== Homo sapiens Fatty acyl-CoA reductase 1 (FAR1) (entries 1 to 219 of 659) ==

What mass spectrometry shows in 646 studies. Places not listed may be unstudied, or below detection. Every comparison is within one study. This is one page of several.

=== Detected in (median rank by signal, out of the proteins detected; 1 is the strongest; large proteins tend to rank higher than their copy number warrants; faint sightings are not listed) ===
NUGC-4 cells [rank 240 of 2300 (1 study)]
low-grade serous ovarian cancer cells [rank 650 of 3400 (1 study)]
VM-Cub-1 cells [rank 580 of 2400 (1 study)]
EGI-1 cells [rank 910 of 5800 (1 study)]
N/TERT-1 keratinocytes [rank 1100 of 6900 (1 study)]
MKN45 cells [rank 650 of 2400 (1 study)]
RT-112 cells [rank 710 of 2600 (1 study)]
LS180 cells [rank 1500 of 11000 (1 study)]
prostate cancer cells [rank 1100 of 4500 (4 studies, 870 to 2900)]
IMR-90 cells [rank 1500 of 7500 (1 study)]
1321N1 cells [rank 1900 of 11000 (1 study)]
NT2 cells [rank 1400 of 6100 (2 studies)]
CuFi-5 cells [rank 1100 of 3700 (1 study)]
stem cell-derived cerebral organoids [rank 1400 of 5600 (1 study)]
MCF7 and T47D cells [rank 1600 of 7400 (1 study)]
1BR3-hTERT cells [rank 1600 of 7400 (1 study)]
embryonic stem cells [rank 1600 of 7100 (6 studies, 1100 to 3200)]
SK-MEL-147 cells [rank 1700 of 8000 (1 study)]
HT-1080 cells [rank 1500 of 6200 (4 studies, 1300 to 2800)]
HSC-6 cells [rank 1100 of 3200 (1 study)]
KYSE-270 cells [rank 1800 of 8300 (1 study)]
THP-1 macrophages (Homo sapiens with Vaccinia virus) [rank 1700 of 7200 (1 study)]
H4 cells [rank 1500 of 5100 (1 study)]
OMM2.3 cells [rank 1200 of 3300 (1 study)]
SCC13 cells [rank 1400 of 4400 (1 study)]
Flp-In T-REx 293 cells [rank 2000 of 8300 (1 study)]
fibroblasts (Homo sapiens with Human betaherpesvirus 5) [rank 1800 of 6900 (1 study)]
H9 embryonic stem cells [rank 1500 of 4600 (1 study)]
jejunal enterocytes [rank 1700 of 6200 (1 study)]
CD8+ CAR-T cells [rank 1800 of 6400 (1 study)]
LS1034 cells [rank 2000 of 7900 (1 study)]
bladder cancer cell lines [rank 1600 of 4900 (1 study)]
HT-29 cells [rank 1900 of 7500 (5 studies, 540 to 4600)]
451Lu cells [rank 1400 of 4000 (1 study)]
CD4+ T cells [rank 2000 of 7700 (2 studies, 1400 to 2600)]
cultured cancer cells [rank 2100 of 8300 (1 study)]
BxPC-3 cells [rank 1400 of 3400 (2 studies)]
HFE145 cells [rank 1200 of 2400 (1 study)]
liver sinusoidal endothelial cells [rank 2000 of 6800 (1 study)]
A549-hACE2 cells [rank 1900 of 6700 (1 study)]
MCF10A cells [rank 2000 of 7200 (5 studies, 1200 to 2900)]
SK-OV-3 cells [rank 1700 of 4800 (1 study)]
A549-hACE2 cells (Homo sapiens with Severe acute respiratory syndrome coronavirus 2) [rank 2000 of 6700 (1 study)]
HL-60 cells [rank 1800 of 5700 (3 studies, 1700 to 2100)]
germinal vesicle oocytes [rank 1900 of 6000 (1 study)]
HBEC3-KT cells [rank 1700 of 4600 (1 study)]
2-cell embryo [rank 1900 of 6100 (1 study)]
SK-MEL-28 cells [rank 2100 of 7000 (2 studies, 1500 to 2600)]
blastocyst [rank 1900 of 5800 (1 study)]
HCC1937 cells [rank 1600 of 4100 (1 study)]
A2780 cells [rank 2100 of 7300 (3 studies, 1700 to 2900)]
OV231 cells [rank 2100 of 7200 (1 study)]
HAP1 cells [rank 2100 of 7100 (11 studies, middle half 1500 to 2500)]
GAMG cells [rank 2100 of 7000 (2 studies, 1900 to 2300)]
QBI-293 cells [rank 2100 of 7000 (1 study)]
A-498 cells [rank 2200 of 7400 (1 study)]
Calu-3 cells [rank 2200 of 7400 (2 studies, 1800 to 2600)]
adipocytes [rank 1400 of 3000 (1 study)]
bone marrow mesenchymal stem cells [rank 2200 of 7100 (1 study)]
induced pluripotent stem cells [rank 2300 of 7700 (15 studies, middle half 1700 to 2500)]
KMS-34 cells [rank 1800 of 4700 (1 study)]
A549 cells (Homo sapiens with Simian adenovirus Y25 with Severe acute respiratory syndrome coronavirus 2) [rank 2100 of 6400 (1 study)]
WM239A cells [rank 2200 of 7200 (1 study)]
MCF-7 cells [rank 2100 of 6400 (18 studies, middle half 1800 to 2700)]
BT-20 cells [rank 2100 of 6000 (2 studies, 1800 to 2300)]
BLM cells [rank 2300 of 7700 (1 study)]
A673 cells [rank 2100 of 6300 (1 study)]
EA.hy926 cells [rank 2400 of 7900 (2 studies, 2100 to 2700)]
T-ALL cells [rank 2400 of 7500 (1 study)]
MelJuSo cells [rank 2200 of 6700 (1 study)]
OCI-Ly1 cells [rank 2500 of 7900 (1 study)]
KM12 cells [rank 2300 of 6700 (1 study)]
foreskin fibroblasts [rank 2600 of 9000 (1 study)]
D283 Med cells [rank 2700 of 9600 (1 study)]
MOLM-13 cells [rank 2400 of 7600 (2 studies, 2100 to 2800)]
SW620 cells [rank 2300 of 6800 (3 studies, 2300 to 2700)]
Jurkat cells [rank 2300 of 7000 (10 studies, middle half 2200 to 2900)]
A549 cells (Homo sapiens with Influenza A virus) [rank 2400 of 7100 (4 studies, 2300 to 2900)]
HEK293 cells [rank 2300 of 6800 (35 studies, middle half 1800 to 3100)]
U2OS cells [rank 2300 of 6600 (13 studies, middle half 1700 to 3100)]
SU.86.86 cells [rank 2500 of 7900 (1 study)]
vertebra bone marrow [rank 2100 of 5400 (1 study)]
Ramos cells [rank 2100 of 5500 (4 studies, 1900 to 3800)]
glioma stem cells [rank 2400 of 7000 (3 studies, 460 to 3300)]
MM.1S cells [rank 2300 of 6100 (6 studies, 1400 to 4700)]
HEK293T cells [rank 2300 of 6300 (29 studies, middle half 2000 to 3000)]
NCI-H1650 cells [rank 1700 of 3300 (1 study)]
LPS141 cells [rank 2700 of 8200 (1 study)]
SK-MEL-2 cells [rank 2400 of 6600 (1 study)]
AsPC-1 cells [rank 2200 of 5300 (2 studies, 1600 to 2800)]
LOUCY cells [rank 1800 of 3600 (1 study)]
MEL202 R625G-DEG cells [rank 2600 of 7900 (1 study)]
NB1 cells [rank 2700 of 8300 (2 studies, 2400 to 3000)]
Calu-3 cells (Homo sapiens with Severe acute respiratory syndrome coronavirus 2) [rank 2600 of 7400 (4 studies, 1900 to 2700)]
HFF-1 cells [rank 2500 of 7200 (2 studies, 2000 to 3000)]
K029A cells [rank 2400 of 6600 (1 study)]
H441 cells [rank 2600 of 7600 (3 studies, 1300 to 4700)]
Ishikawa cells [rank 2500 of 6800 (1 study)]
AGS cells [rank 2200 of 5300 (3 studies, 1300 to 2200)]
T47D cells [rank 2100 of 4700 (6 studies, 1000 to 3300)]
OVCAR-3 cells [rank 2800 of 8700 (2 studies, 1800 to 3800)]
giant cell tumor of bone cells [rank 2500 of 7000 (1 study)]
RPMI-8226 cells [rank 2400 of 6200 (2 studies, 2100 to 2600)]
HFFF2 cells (Homo sapiens with Human betaherpesvirus 5) [rank 2500 of 6800 (1 study)]
MDA-MB-435 cells [rank 1400 of 2000 (1 study)]
mesangial cells [rank 2500 of 6800 (1 study)]
THP-1 cells [rank 2300 of 5500 (12 studies, middle half 1800 to 2600)]
U-87 MG cells [rank 2600 of 7400 (3 studies, 1300 to 3700)]
A549-ACE2 cells [rank 2300 of 5700 (3 studies, 2200 to 3100)]
LNCaP AI cells [rank 2500 of 6700 (1 study)]
SNU-C5 cells (Homo sapiens with Escherichia coli) [rank 3000 of 9100 (1 study)]
THP-1 macrophages [rank 2300 of 5500 (5 studies, 1600 to 3700)]
MO3.13 cells [rank 1500 of 2400 (2 studies, 980 to 2100)]
HEK293 Flp-In cells [rank 2900 of 8400 (1 study)]
Kasumi-1 cells [rank 2100 of 4500 (1 study)]
MDA-MB-468 cells [rank 3300 of 11000 (1 study)]
KGN cells [rank 2100 of 4200 (2 studies, 2000 to 2100)]
COR-L24 cells [rank 2900 of 8500 (1 study)]
DLD-1 cells [rank 2600 of 6600 (5 studies, 1700 to 2800)]
NCI-H292 cells [rank 2500 of 6000 (1 study)]
BT-474 cells [rank 2800 of 7700 (2 studies, 2700 to 3000)]
NCI-H1568 cells [rank 2700 of 7200 (1 study)]
cultured breast cell line [rank 2700 of 6900 (1 study)]
SW480 and SW620 cells [rank 2000 of 3700 (1 study)]
A549 cells (Homo sapiens with Human adenovirus C serotype 5) [rank 2400 of 5600 (1 study)]
SNU-C5 cells [rank 2900 of 8000 (1 study)]
MNT-1 cells [rank 2500 of 5800 (2 studies, 2000 to 3000)]
SCC-25 cells [rank 1900 of 3300 (1 study)]
A431 cells [rank 2900 of 8000 (2 studies, 2000 to 3800)]
MV4-11 cells [rank 2700 of 6700 (5 studies, 820 to 3000)]
pancreatic cancer cells [rank 2500 of 5900 (2 studies, 1300 to 3800)]
neural stem cells [rank 3000 of 8400 (2 studies, 2500 to 3600)]
KM12L4a cells [rank 2500 of 5600 (1 study)]
MEG-01 cells [rank 2800 of 7300 (2 studies, 2700 to 3000)]
Caco-2 cells [rank 2600 of 5900 (2 studies, 2200 to 2900)]
MDA-MB-415 cells [rank 2100 of 4000 (1 study)]
A549 cells [rank 2700 of 6500 (22 studies, middle half 2200 to 3400)]
PSN1 cells [rank 3100 of 8900 (1 study)]
CD4+ CAR-T cells [rank 2400 of 5100 (1 study)]
LUHMES cells [rank 2300 of 4700 (2 studies, 1500 to 3100)]
Caco-2 cells (Homo sapiens with Severe acute respiratory syndrome coronavirus 2) [rank 2600 of 5900 (2 studies, 2300 to 2800)]
tumor pericytes [rank 2500 of 5600 (1 study)]
BT12 cells [rank 1600 of 2400 (1 study)]
gastric cancer cell lines [rank 2900 of 7500 (1 study)]
H1299 cells [rank 2900 of 7500 (2 studies, 2300 to 3600)]
NALM-6 cells [rank 3100 of 8100 (1 study)]
HFFF2 cells [rank 2800 of 6700 (1 study)]
293T cells [rank 3000 of 7600 (1 study)]
brain microvascular endothelial cells [rank 2400 of 4900 (5 studies, 2300 to 2700)]
jejunal enteroids [rank 2800 of 6700 (1 study)]
HCT116 cells [rank 2700 of 6300 (21 studies, middle half 1900 to 3000)]
RD cells [rank 3000 of 7700 (2 studies, 2700 to 3300)]
embryoid bodies [rank 3400 of 9500 (1 study)]
cholangiocytes [rank 3000 of 7500 (1 study)]
T-REx-293 cells [rank 2900 of 7100 (2 studies, 2700 to 3100)]
LS174T cells [rank 2700 of 6000 (1 study)]
pelvis [rank 2600 of 5400 (1 study)]
293T cells (Homo sapiens with Severe acute respiratory syndrome coronavirus 2) [rank 3000 of 7600 (1 study)]
dermal fibroblasts [rank 3000 of 7500 (2 studies, 1500 to 4600)]
THP-1 cells (Homo sapiens with Semliki Forest virus) [rank 2500 of 4900 (1 study)]
thoracic aorta [rank 2900 of 6800 (1 study)]
HaCaT cells [rank 3200 of 8400 (3 studies, 2500 to 3600)]
SK-N-BE(2) cells [rank 2900 of 6600 (2 studies, 2200 to 3500)]
iPSC-derived cardiomyocyte differentiation culture [rank 2300 of 4400 (1 study)]
SUM159PT cells [rank 2600 of 5600 (4 studies, 2300 to 3700)]
GP2d cells [rank 2800 of 6200 (1 study)]
iPSC-derived neurons [rank 3200 of 8100 (3 studies, 1400 to 4900)]
SW480 cells [rank 3000 of 6900 (7 studies, 2300 to 3300)]
P12-ICHIKAWA cells [rank 2100 of 3300 (1 study)]
MIA PaCa-2 cells [rank 2800 of 6100 (7 studies, 1600 to 4300)]
SCaBER cells [rank 2600 of 5400 (1 study)]
proximal tubular epithelial cells [rank 2900 of 6400 (1 study)]
JeKo-1 cells [rank 2700 of 5500 (1 study)]
HSB-2 cells [rank 2100 of 3300 (1 study)]
HEL cells [rank 2700 of 5500 (1 study)]
SK-BR-3 cells [rank 2700 of 5700 (2 studies, 1600 to 3800)]
SaOS-2 cells [rank 3000 of 7000 (1 study)]
RPTEC/TERT1 cells [rank 2300 of 4000 (1 study)]
MDA-MB-231 cells [rank 2800 of 5900 (18 studies, middle half 1800 to 3400)]
enteroids [rank 2900 of 6300 (1 study)]
intracellular in epithelial cells (Pseudomonas aeruginosa with Homo sapiens) [rank 2400 of 4200 (1 study)]
HEK293A cells [rank 2400 of 4400 (1 study)]
OE33 cells [rank 2700 of 5500 (1 study)]
Hs 578T cells [rank 2800 of 5800 (1 study)]
SW1990 cells [rank 3100 of 7000 (1 study)]
A549-ACE2 cells (Homo sapiens with Severe acute respiratory syndrome coronavirus 2) [rank 2800 of 5700 (3 studies, 2400 to 3200)]
MRC-5 cells [rank 2200 of 3500 (1 study)]
EBC-1 cells [rank 3100 of 7100 (1 study)]
skull bone marrow [rank 2500 of 4300 (1 study)]
MOLT-16 cells [rank 2200 of 3400 (1 study)]
glioblastoma cells [rank 3500 of 8700 (2 studies, 2000 to 5000)]
PLB-985 cells [rank 2900 of 5900 (1 study)]
jejunal mucosa [rank 3000 of 6400 (1 study)]
OCI-AML3 cells [rank 2700 of 5200 (2 studies, 2000 to 3500)]
iPSC-derived astrocytes [rank 3100 of 6900 (3 studies, 800 to 4300)]
Panc 10.05 cells [rank 2800 of 5500 (1 study)]
iPSC-derived macrophages [rank 3200 of 7200 (2 studies, 1700 to 4800)]
Huh7 cells [rank 3300 of 7400 (6 studies, 2200 to 5100)]
PEO1 cells [rank 3000 of 6300 (1 study)]
MOLT-4 cells [rank 2900 of 5600 (2 studies, 2700 to 3000)]
keratinocytes [rank 2500 of 4100 (4 studies, 2100 to 3000)]
colorectal tumor [rank 3400 of 8000 (2 studies, 490 to 6400)]
T cells [rank 2800 of 5100 (3 studies, 1100 to 3200)]
osteosarcoma cells [rank 3200 of 7100 (1 study)]
SK-HEP-1 cells [rank 2300 of 3600 (1 study)]
TT cells [rank 3500 of 8100 (1 study)]
HMC3 cells [rank 3500 of 8100 (2 studies, 3100 to 3900)]
SK-N-BE(2) cells (Homo sapiens with Human alphaherpesvirus 3) [rank 2900 of 5600 (1 study)]
A549 cells (Homo sapiens with Severe acute respiratory syndrome coronavirus 2) [rank 2600 of 4500 (3 studies, 1400 to 2900)]
SK-MEL-239 cells [rank 2700 of 4700 (1 study)]
LNCaP cells [rank 3100 of 6300 (4 studies, 2300 to 3900)]
fibroblasts [rank 2900 of 5700 (6 studies, 1400 to 4600)]
BT-549 cells [rank 3300 of 7200 (2 studies, 3000 to 3600)]
cancer cell lines [rank 3200 of 6600 (1 study)]
iPSC-derived cardiac cells [rank 3300 of 6800 (1 study)]
NT2-D1 cells [rank 2700 of 4800 (1 study)]
osteoblasts [rank 3300 of 7100 (1 study)]
A375R cells [rank 3000 of 5600 (1 study)]
mesenchymal stem cells [rank 3100 of 6300 (1 study)]